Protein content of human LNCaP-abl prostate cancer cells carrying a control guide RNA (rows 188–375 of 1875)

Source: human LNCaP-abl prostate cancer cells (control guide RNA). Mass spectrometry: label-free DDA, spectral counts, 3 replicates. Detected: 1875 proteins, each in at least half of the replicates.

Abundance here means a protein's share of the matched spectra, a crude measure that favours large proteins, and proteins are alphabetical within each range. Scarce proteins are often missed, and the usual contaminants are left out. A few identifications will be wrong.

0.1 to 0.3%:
symbol,protein_id
ADAR,P55265
ALDH18A1,P54886
ANP32A,P39687
ANXA5,P08758
ATAD3A,Q9NVI7
CAP1,Q01518
CKAP4,Q07065
CS,O75390
DDB1,Q16531
DDX21,Q9NR30
DDX3X,A0A0D9SF53
DDX5,J3KTA4
EIF2S1,P05198
EIF4A3,P38919
FBL,P22087
FEN1,P39748
FKBP3,Q00688
FUBP1,Q96AE4
GART,P22102
GCN1,Q92616
GLUD1,P00367
H2AC4,P04908
H2BC12,O60814
HADHA,H0YFD6
HK1,P19367
HNRNPAB,Q99729
HNRNPF,P52597
HSD17B4,P51659
HSPH1,Q92598
ILF2,Q12905
IMPDH,A0A994J749
IPO5,H0Y8C6
KIF5B,P33176
LMNB2,Q03252
MACROH2A1,O75367
MAP4,E7EVA0
MCM2,P49736
MCM5,P33992
MCM6,Q14566
MCM7,P33993
NOP56,O00567
NPEPPS,P55786
NSUN2,Q08J23
NUMA1,Q14980
PAICS,P22234
PARK7,Q99497
PCBP1,Q15365
PFN1,P07737
PGD,P52209
PPIB,P23284
PPP2R1A,C9J9C1
PRDX6,P30041
PRPF19,Q9UMS4
PSAT1,Q9Y617
PSMC2,P35998
PSMD1,Q99460
RARS1,P54136
RPL13A,P40429
RPL8,P62917
RPLP0,P05388
RPN1,P04843
RPS13,P62277
RPS18,P62269
RPS19,P39019
RPS2,P15880
RPS6,P62753
RPSA,A0A8V8TLA4
RSL1D1,O76021
RUVBL1,Q9Y265
SERBP1,Q8NC51
SERPINH1,P50454
SF3A1,Q15459
SF3B3,Q15393
SLC25A5,P05141
SND1,Q7KZF4
SNRNP70,P08621
SOD1,P00441
TALDO1,P37837
TARS1,P26639
TLN1,Q9Y490
VDAC1,P21796
XPO1,O14980
YBX1,P67809

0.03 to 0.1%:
gene_name,accession
ABCE1,P61221
AK2,P54819
AKR1B1,P15121
ALDH7A1,P49419
API5,Q9BZZ5
ATP2A2,P16615
CACYBP,Q9HB71
CAD,P27708
CBR1,P16152
CHD4,Q14839
COPB2,P35606
CORO1C,Q9ULV4
DEK,A0A494C028
DIS3,Q9Y2L1
DNAJC7,A0A6I8PU73
EEF1D,P29692
EFTUD2,Q15029
EIF2S3,P41091
EIF3B,P55884
EIF3C,Q99613
ELAVL1,Q15717
ETFB,P38117
FARSB,Q9NSD9
FHL1,Q13642
G3BP1,Q13283
GLO1,Q04760
GOT1,P17174
GSTO1,P78417
GSTP1,P09211
H1-3,P16402
HCFC1,A6NEM2
HNRNPDL,O14979
HSD17B10,Q99714
IDH2,P48735
KARS1,Q15046
KHDRBS1,Q07666
KRT18,P05783
KTN1,Q86UP2
LONP1,P36776
LTA4H,P09960
LUC7L2,Q9Y383
MARS1,P56192
MCM4,P33991
MDC1,Q14676
MDH1,P40925
NASP,P49321
NOLC1,Q14978
NOP2,P46087
PDCD6IP,Q8WUM4
PDHA1,Q5JPU2
PDHB,P11177
PDIA6,Q15084
PEBP1,P30086
PFKP,A0A8V8TMY4
PPM1G,O15355
PRDX3,P30048
PRKCSH,K7ELL7
PSIP1,O75475
PSMA1,P25786
PSMA6,G3V5Z7
PSMC4,P43686
PSMC6,A0A087X2I1
PSMD11,O00231
PSMD2,Q13200
PSMD3,O43242
PSMD6,Q15008
QARS1,P47897
RAB1A,P62820
RAD50,Q92878
RANBP1,P43487
RBM14,Q96PK6
RECQL,P46063
RPA1,P27694
RPL10,P27635
RPL10A,P62906
RPL14,P50914
RPL15,P61313
RPL17-C18orf32,A0A0A6YYL6
RPL18,J3QQ67
RPL18A,Q02543
RPL23A,P62750
RPL26,P61254
RPL27,P61353
RPL35A,P18077
RPS11,P62280
RPS14,P62263
RPS16,P62249
RPS5,P46782
RPS7,P62081
RPS8,P62241
SLC25A3,Q00325
SMC4,Q9NTJ3
SRRT,Q9BXP5
SRSF3,P84103
SSBP1,Q04837
ST13,P50502
TAF15,Q92804
TCERG1,A0A7P0T8N8
TPR,P12270
TXN,P10599
TXNRD1,Q16881
UQCRC1,P31930
UQCRC2,P22695
WARS1,P23381
YWHAB,P31946